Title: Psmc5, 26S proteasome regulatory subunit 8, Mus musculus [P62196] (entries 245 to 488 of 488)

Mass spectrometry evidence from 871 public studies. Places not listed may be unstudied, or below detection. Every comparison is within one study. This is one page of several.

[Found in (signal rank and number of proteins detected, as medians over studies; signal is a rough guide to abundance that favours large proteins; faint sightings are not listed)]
- monocytic MDSCs — no. 600 of 1900 (1 study)
- cecum — no. 910 of 4200 (1 study)
- intestinal crypt (Paneth cell-enriched) — no. 440 of 1000 (1 study)
- kidney glomerulus — no. 1300 of 8800 (1 study)
- 1-cell embryo — no. 630 of 2000 (2 studies, 540 to 720)
- prostate — no. 790 of 3100 (2 studies, 770 to 810)
- skin — no. 730 of 2600 (4 studies, 440 to 800)
- striatum — no. 1000 of 4900 (10 studies, middle half 820 to 1200)
- astrocytes — no. 1200 of 6800 (2 studies, 920 to 1500)
- glomerular endothelial cells — no. 910 of 4000 (1 study)
- intestinal crypts — no. 890 of 3800 (2 studies, 640 to 1100)
- triceps brachii muscle — no. 650 of 2000 (1 study)
- hippocampus — no. 940 of 4200 (44 studies, middle half 810 to 1000)
- ileum — no. 580 of 1600 (3 studies, 570 to 710)
- gastrocnemius muscle — no. 810 of 3100 (6 studies, 180 to 1100)
- Pfa1 embryonic fibroblasts — no. 650 of 1900 (1 study)
- corpus callosum — no. 1100 of 5100 (2 studies, 880 to 1300)
- cultured hippocampal neurons — no. 1000 of 4400 (1 study)
- RIL-175 cells — no. 660 of 1900 (1 study)
- sciatic nerve — no. 1100 of 5500 (6 studies, 740 to 1500)
- sublingual gland — no. 940 of 3900 (1 study)
- LSK hematopoietic stem and progenitor cells — no. 590 of 1500 (1 study)
- brown adipose tissue — no. 940 of 3800 (12 studies, middle half 890 to 1000)
- mesangial cells — no. 900 of 3500 (1 study)
- heart infarct border zone — no. 830 of 2900 (1 study)
- Renca cells — no. 470 of 920 (1 study)
- 2-cell embryo — no. 670 of 1800 (2 studies, 620 to 720)
- cerebellum — no. 1100 of 4500 (10 studies, middle half 900 to 1200)
- intestinal epithelial cells — no. 1300 of 7300 (1 study)
- morula — no. 780 of 2400 (4 studies, 590 to 1800)
- glomerulus — no. 1000 of 4200 (5 studies, 690 to 1300)
- kidney (Mus musculus with Mouse kidney parvovirus) — no. 720 of 2100 (1 study)
- 4-cell embryo — no. 660 of 1700 (4 studies, 620 to 2000)
- bone marrow neutrophils — no. 1000 of 4000 (3 studies, 410 to 1200)
- oocytes and preimplantation embryos — no. 820 of 2600 (1 study)
- gonadal white adipocytes — no. 1400 of 7600 (1 study)
- cecal submucosal edema — no. 730 of 2100 (1 study)
- Purkinje cells — no. 820 of 2600 (1 study)
- bone marrow-derived dendritic cells — no. 870 of 2900 (2 studies, 730 to 1000)
- spinal cord — no. 940 of 3300 (5 studies, 660 to 1600)
- intestinal smooth muscle — no. 510 of 960 (1 study)
- colon epithelium (Mus musculus with Citrobacter rodentium) — no. 1300 of 6300 (1 study)
- embryo — no. 1200 of 5400 (2 studies, 480 to 2000)
- submandibular gland — no. 1000 of 3900 (1 study)
- hepatocytes — no. 1100 of 3900 (5 studies, 440 to 2100)
- brainstem — no. 1200 of 5000 (2 studies, 700 to 1700)
- jejunum — no. 1200 of 4500 (4 studies, 490 to 1700)
- metaphase II oocytes — no. 700 of 1600 (1 study)
- Hoxb8-derived neutrophils — no. 1100 of 3900 (1 study)
- hypothalamus — no. 1100 of 3900 (9 studies, middle half 850 to 1200)
- cardiomyocytes — no. 690 of 1600 (4 studies, 250 to 1000)
- aorta — no. 1000 of 3600 (5 studies, 740 to 1500)
- 8-cell embryo — no. 760 of 1900 (4 studies, 510 to 1800)
- MIN6 cells — no. 1300 of 5600 (2 studies, 600 to 2000)
- renal proximal tubule cells — no. 800 of 2000 (1 study)
- EpH4 cells — no. 750 of 1800 (1 study)
- tibialis anterior muscle — no. 790 of 2000 (3 studies, 760 to 820)
- cornea — no. 600 of 1100 (1 study)
- primary hepatocytes — no. 1300 of 4900 (2 studies, 880 to 1600)
- rod photoreceptors — no. 580 of 1100 (1 study)
- bone marrow-derived macrophages (Mus musculus with Mycobacterium avium) — no. 830 of 2100 (1 study)
- synovial fluid — no. 800 of 2000 (1 study)
- colon enterocytes — no. 700 of 1500 (1 study)
- abscess interface (Mus musculus with Staphylococcus aureus) — no. 850 of 2200 (1 study)
- colon crypt stem cells — no. 730 of 1600 (1 study)
- nucleus accumbens — no. 800 of 1900 (3 studies, 360 to 940)
- small intestine epithelium — no. 1200 of 4200 (2 studies, 770 to 1600)
- gastric epithelial cells — no. 1200 of 4400 (1 study)
- colon absorptive progenitor cells — no. 760 of 1600 (1 study)
- induced regulatory T cells — no. 1200 of 3800 (1 study)
- subcutaneous white adipose tissue — no. 1500 of 6100 (3 studies, 880 to 1500)
- blood plasma — no. 620 of 1100 (3 studies, 580 to 1300)
- cochlea — no. 680 of 1300 (1 study)
- circle of Willis — no. 1200 of 4000 (1 study)
- hippocampal CA pyramidal cell layer — no. 1200 of 3800 (1 study)
- dentate gyrus granule cell layer — no. 1200 of 3700 (1 study)
- splenic CD4+ T cells — no. 810 of 1700 (1 study)
- colonic mucus — no. 790 of 1500 (1 study)
- cone photoreceptors — no. 700 of 1100 (1 study)
- mast cells — no. 1700 of 6600 (1 study)
- kidney abscess (Mus musculus with Staphylococcus aureus) — no. 970 of 2100 (1 study)
- lineage-negative bone marrow cells — no. 1400 of 4000 (1 study)
- motor cortex — no. 990 of 2100 (1 study)
- trachea — no. 790 of 1300 (1 study)
- dorsal root ganglion macrophages — no. 960 of 1900 (1 study)
- ileum (Mus musculus with Schistosoma mansoni) — no. 740 of 1100 (1 study)
- aortic arch — no. 1000 of 1900 (2 studies, 820 to 1200)
- dentate gyrus — no. 1400 of 3800 (2 studies, 1200 to 1600)
- bone marrow-derived dendritic cells (Mus musculus with Murine coronavirus) — no. 1200 of 2600 (1 study)
- type II pneumocytes — no. 940 of 1600 (1 study)
- medial prefrontal cortex — no. 1200 of 2400 (1 study)
- kidney cortex — no. 1000 of 1700 (2 studies, 910 to 1100)
- ascites — no. 960 of 1500 (2 studies, 620 to 1300)
- liver-recruited macrophages — no. 1700 of 4600 (1 study)
- late 2-cell embryo — no. 1900 of 5200 (2 studies, 1700 to 2000)
- late 1-cell embryo — no. 1900 of 5200 (2 studies, 1900 to 2000)
- MII oocytes — no. 1900 of 5200 (3 studies, 540 to 2100)
- kidney tubules — no. 2100 of 6100 (2 studies, 1000 to 3200)
- cerebrospinal fluid — no. 1600 of 2800 (1 study)
- superior mesenteric artery — no. 1600 of 2400 (1 study)

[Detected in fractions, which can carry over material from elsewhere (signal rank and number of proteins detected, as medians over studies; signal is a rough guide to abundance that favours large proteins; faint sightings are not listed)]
- macrophages, ribosomes — no. 41 of 1400 (1 study)
- C2C12 cells, nucleus — no. 100 of 5800 (1 study)
- cortical neurons, membranes — no. 150 of 1900 (1 study)
- liver, post-nuclear supernatant — no. 220 of 3800 (1 study)
- neocortex, 80S ribosomes — no. 170 of 2200 (1 study)
- bone marrow, cytoplasm — no. 340 of 7300 (1 study)
- retina photoreceptor segments, photoreceptor segments — no. 240 of 3000 (1 study)
- small intestinal epithelial cells, cytosol — no. 310 of 4900 (1 study)
- embryonic stem cells, cytosol — no. 260 of 3300 (1 study)
- embryonic stem cells, ribosome pellet — no. 120 of 730 (1 study)
- gastrocnemius muscle, soluble fraction — no. 300 of 4300 (1 study)
- SCLC cells, extracellular vesicles — no. 230 of 2300 (1 study)
- TKE2 cells, extracellular vesicles — no. 170 of 1200 (1 study)
- skeletal muscle, cytosol — no. 200 of 1500 (1 study)
- embryonic tissues, ribosomes — no. 130 of 570 (1 study)
- liver, extracellular vesicles — no. 190 of 1400 (1 study)
- embryonic stem cells, ribosome-associated proteins — no. 140 of 730 (1 study)
- pancreas, soluble fraction — no. 360 of 4000 (1 study)
- primary myoblasts, cytoplasm — no. 350 of 3800 (1 study)
- C2C12 cells, cytoplasm — no. 480 of 6900 (1 study)
- embryonic fibroblasts, cytoplasm — no. 270 of 2000 (1 study)
- J774 macrophages, light membranes — no. 340 of 3100 (1 study)
- brain endothelial cells, extracellular vesicles — no. 450 of 4900 (1 study)
- C2C12 cells, extracellular vesicles — no. 150 of 540 (1 study)
- testis, 80S ribosomes — no. 240 of 1400 (1 study)
- cortical neuron soma, soma — no. 520 of 5800 (1 study)
- heart left ventricle, soluble fraction — no. 430 of 3800 (1 study)
- hepatic stellate cells, cytosol — no. 390 of 3100 (1 study)
- cerebral cortex, cytosol — no. 670 of 8200 (1 study)
- hippocampus, cytosol — no. 660 of 7800 (1 study)
- neocortex, polysomes — no. 340 of 2000 (1 study)
- MIN6 cells, extracellular vesicles — no. 250 of 1100 (1 study)
- mesothelial cells, cytosol — no. 500 of 4200 (1 study)
- astrocytes, culture medium — no. 450 of 3400 (1 study)
- liver, cytoplasm — no. 640 of 6600 (1 study)
- cortical neuron neurites, neurites — no. 570 of 4500 (1 study)
- cerebral cortex, synaptoneurosomes — no. 800 of 8600 (1 study)
- dermal microvascular endothelial cells, extracellular vesicles — no. 510 of 3300 (1 study)
- brain microvessels, microvascular fragments — no. 850 of 9100 (1 study)
- embryonic fibroblasts, chromatin gradient fraction 2 — no. 390 of 1900 (1 study)
- prostate dorsolateral lobe, extracellular matrix — no. 310 of 1200 (1 study)
- brain and spinal cord, myelin — no. 600 of 4400 (1 study)
- embryonic fibroblasts, membranes — no. 560 of 3700 (1 study)
- stem cells, chromatin — no. 610 of 4300 (1 study)
- lung, nuclear extract — no. 880 of 7400 (1 study)
- skeletal muscle, soluble fraction — no. 570 of 3100 (1 study)
- retina, membranes — no. 670 of 4200 (1 study)
- liver, nuclear extract — no. 830 of 6500 (1 study)
- early differentiated embryonic stem cells, chromatin — no. 680 of 4200 (1 study)
- retina outer nuclear layer, outer nuclear layer — no. 600 of 3200 (1 study)
- liver, nucleus — no. 560 of 2800 (1 study)
- E0771 LM2 cells, plasma membrane — no. 620 of 3300 (1 study)
- cytotoxic T cells, extracellular vesicles — no. 420 of 1500 (1 study)
- skeletal muscle, insoluble fraction — no. 480 of 1800 (1 study)
- heart, membranes — no. 800 of 4900 (1 study)
- epiblast stem cells, chromatin — no. 720 of 4000 (1 study)
- MH-S cells, extracellular vesicles — no. 750 of 4300 (1 study)
- T-cell blasts, exosomes — no. 680 of 3500 (1 study)
- liver, membranes — no. 680 of 3500 (1 study)
- brain, synaptoneurosomes — no. 780 of 4300 (1 study)
- bone marrow neutrophils, neutrophil extracellular traps — no. 830 of 4600 (1 study)
- cancer-associated fibroblasts, culture medium — no. 720 of 3400 (1 study)
- kidney, nuclear extract — no. 1100 of 7200 (1 study)
- brown adipose tissue, mitochondria — no. 850 of 4300 (1 study)
- lung, extracellular vesicles — no. 790 of 3600 (1 study)
- T-cell blasts, T-cell immunological synaptosomes — no. 780 of 3300 (1 study)
- small intestinal epithelial cells, membranes — no. 1100 of 6400 (1 study)
- tail tendon, soluble fraction — no. 700 of 2600 (1 study)
- embryonic stem cells, mitotic chromosomes — no. 780 of 3100 (1 study)
- GT1-7 cells, light organelle pellet — no. 860 of 3500 (1 study)
- brain, extracellular vesicles — no. 900 of 3700 (1 study)
- embryonic stem cells, nucleus — no. 1100 of 5400 (2 studies, 540 to 1600)
- iKras PDAC cells, OOPS organic phase — no. 760 of 2600 (1 study)
- bone marrow neutrophils, neutrophil extracellular traps (Mus musculus with SFTS virus) — no. 970 of 4200 (1 study)
- intestinal organoids, mitochondria — no. 800 of 2700 (1 study)
- striatum, synaptosomes — no. 1400 of 7800 (1 study)
- gonadal white adipocytes, culture medium — no. 1300 of 6900 (1 study)
- cerebral cortex, synaptosomes — no. 1300 of 6400 (2 studies, 1100 to 1500)
- inferior colliculus, synaptosome-enriched P2 fraction — no. 1200 of 4700 (1 study)
- GT1-7 cells, mitochondria — no. 1000 of 3400 (1 study)
- embryonic stem cells, chromatin — no. 1300 of 5700 (2 studies, 780 to 1800)
- hippocampus, synaptosomes — no. 1400 of 6400 (2 studies, 1100 to 1700)
- hepatic stellate cells, membranes — no. 1100 of 3900 (1 study)
- bone marrow, membranes — no. 1700 of 8500 (1 study)
- mesothelial cells, membranes — no. 1400 of 6000 (1 study)
- pluripotent stem cells, chromatin — no. 1500 of 5600 (1 study)

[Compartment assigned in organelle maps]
- cytosol — RAW264.7 cells
- proteasome — E14TG2a cells

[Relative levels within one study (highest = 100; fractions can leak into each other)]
- blastocyst 100, morula 72, germinal vesicle oocytes 50, metaphase II oocytes 44, down to 8-cell embryo 36
- liver 100, brain 65, kidney 54
- thymus 100, spleen 44, lung 20, kidney 7
- blastocyst 100, morula 61, 8-cell embryo 57, MII oocytes 53, down to late 2-cell embryo 47
- paw skin 100, dorsal root ganglion 64, dorsal spinal cord 47, sciatic nerve 44
- fractions of neural stem cells: cytosol 100, whole 53, nucleus 14
- fractions of 4T1 cells: small extracellular vesicles 100, large extracellular vesicles 55, blebbisomes 48, 2800 g pellet 32, down to motile vesicles 6

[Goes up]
- angiotensin II infusion vs saline [aorta segments of adult male Ldlr-/- mice]: 1.6× (n=48)
- LPS + IL-4 stimulation vs naive [primary B cells from mouse lymph nodes, activated in culture]: 1.9× (n=3)
- activated vs naive [primary B cells from mouse lymph nodes]: 2.1× (n=3)
- LPS and IL-4 (24 h) vs naive [CD19+ B cells sorted from lymph nodes of adult C57BL/6 mice]: 1.7× (n=3)
- TLR9 ligand added vs none, in wild-type B cells stimulated with anti-IgM and anti-CD40 [splenic CD23+ B cells from mice, purified and stimulated in vitro]: 1.4× (n=4)
- TLR9 ligand added vs none, in Rock1 knockout B cells stimulated with anti-IgM and anti-CD40 [splenic CD23+ B cells from mice, purified and stimulated in vitro]: 1.3× (n=4)
- anti-IgM (40 h) vs naive [B cells purified from lymph nodes of adult C57BL/6 mice]: 1.6× (n=3)
- anti-IgM + anti-CD40 (40 h) vs naive [B cells purified from lymph nodes of adult C57BL/6 mice]: 1.5× (n=3)
- CD3/CD28 stimulation for 48 h vs not stimulated, Foxk1 knockout [CD8+ T cells from wild-type mice]: 1.7× (n=4)
- neonatal vs normal-hearing adult [cochleae of male BALB/c mice vs cochleae of adult male BALB/c mice]: 2× (n=3)
- epithelial Dhps deletion vs floxed control, both infected with Citrobacter rodentium [isolated colonic epithelial cells of mice]: 1.5× (n=3)
- day 3 vs day 0 of reprogramming, wild-type [mouse embryonic fibroblasts and early iPSC colonies during reprogramming with Yamanaka factors]: 1.6× (n=3)
- medium from Atg7 knockout adipocytes vs medium from wild type adipocytes, both on high-fat diet [medium conditioned for 24 h by gonadal white adipose tissue adipocytes from high-fat-diet-fed mice]: 1.7× (n=4)
- chronic restraint stress vs no stress, both on Western diet [hippocampus of adult male C57BL/6 mice]: 3.4× (n=8)
- 5 µM MG132 vs DMSO, 8 h [detergent-insoluble fraction of mouse Neuro-2a neuroblastoma cells]: 4.4× (n=3)

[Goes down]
- high-fat diet vs normal chow diet [interscapular brown adipose tissue of mice]: 1.3× (n=4)
- 12 weeks high-fat diet vs chow diet, in wild type [brown adipose tissue of mice]: 1.6× (n=4)
- Apc/Smad4 intestinal cancer cachexia vs wild-type littermates, males [liver of C57BL/6N-background mice]: 1.3× (n=2)
- day 21 vs day 7 of osteogenic differentiation [matrix vesicles isolated from extracellular matrix of MC3T3-E1 mouse osteoblast cultures]: 1.3× (n=3)
- zygotene vs leptotene spermatocytes [sorted male germ cells from mouse testis]: 1.6× (n=3)
- Mov10l1 conditional knockout vs littermate control [testes of adult mice]: 1.6× (n=5)

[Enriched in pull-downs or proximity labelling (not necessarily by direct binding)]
- anti-EZH2 pull-down vs IgG control [immunoprecipitates from the cytoplasmic fraction of mouse B16 melanoma cells]: 2.3× (n=3)
- TUBA4A pull-down vs GFP alone [affinity pull-downs from cultured mouse cells]: 3× (n=8)
- AMPK-alpha pull-down vs normal IgG pull-down, after sham injury [immunoprecipitates from lysed sciatic dorsal root ganglia of adult mice]: 68× (n=2)
- AMPK-alpha pull-down vs normal IgG pull-down, after sciatic nerve axotomy [immunoprecipitates from lysed sciatic dorsal root ganglia of adult mice]: 20× (n=2)
- V5-ETV1 anti-V5 pull-down vs V5 peptide-competed control [anti-V5 immunoprecipitates from mouse embryonic fibroblasts expressing V5-tagged ETV1]: 4.3× (n=2)
- FLAG-Eif4a2 PTC pull-down vs empty FLAG vector [anti-FLAG pull-downs from Eif4a2-knockout mouse embryonic stem cells]: 6× (n=3)
- EGFP-Fis1 pull-down vs EGFP-OMP25 pull-down [anti-GFP pull-downs from mouse fibroblasts expressing EGFP-tagged bait]: 3.4× (n=3)
- RACK2 pull-down vs beads without RACK2 [pull-downs with avidin beads from mouse liver lysate]: 2.8× (n=2)
- POLE3-TurboID pull-down vs control [streptavidin pull-downs of biotinylated proteins from S-phase synchronized mouse NIH3T3 cells]: 18× (n=2)
- POLE4-TurboID pull-down vs control [streptavidin pull-downs of biotinylated proteins from S-phase synchronized mouse NIH3T3 cells]: 4× (n=2)
- R3 peptide pull-down vs A3 control peptide pull-down [pull-downs with biotinylated peptides from sciatic nerve axoplasm of mice]: quantified only in R3 peptide (n=3)
- R4 peptide pull-down vs N4 control peptide pull-down [pull-downs with biotinylated peptides from sciatic nerve axoplasm of mice]: 9.8× (n=3)

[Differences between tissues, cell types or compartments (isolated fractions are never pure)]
- MoVes vs small EVs [extracellular vesicles from mouse 4T1 breast cancer cells]: 11× lower (n=3)
- MoVes vs large EVs [extracellular vesicles from mouse 4T1 breast cancer cells]: 7.9× lower (n=3)
- brain capillary fraction vs whole brain lysate [Mus musculus]: 2.3× lower (n=4)
- heart vs skeletal muscle [Mus musculus]: 1.5× higher (n=4)
- liver vs kidney [Mus musculus]: 1.3× higher (n=4)
- liver vs brain [Mus musculus]: 1.5× higher (n=2)
- pericentric heterochromatin vs whole nuclei, liver [Mus musculus liver]: 26× lower (n=3)
- liver vs brain [Mus musculus]: 1.4× higher (n=2)
- lung vs kidney [Mus musculus]: 2.4× higher (n=3)
- nucleus vs whole cell input [mouse neural stem cells]: 3.8× lower (n=4)
- nucleus vs cytosol [mouse neural stem cells]: 6.9× lower (n=4)
- outer nuclear layer vs photoreceptor segments, in control mice [Mus musculus]: 3.2× lower (n=6)
- TIS vs parental cell lysate [Mus musculus T-cell blasts]: 1.6× lower (n=3)
- exosomes vs parental cell lysate [Mus musculus T-cell blasts]: 5.7× lower (n=3)
- TIS vs parental cell lysate [Mus musculus T-cell blasts]: 2× lower (n=3)
- thymus vs spleen [Mus musculus]: 2× higher (n=3)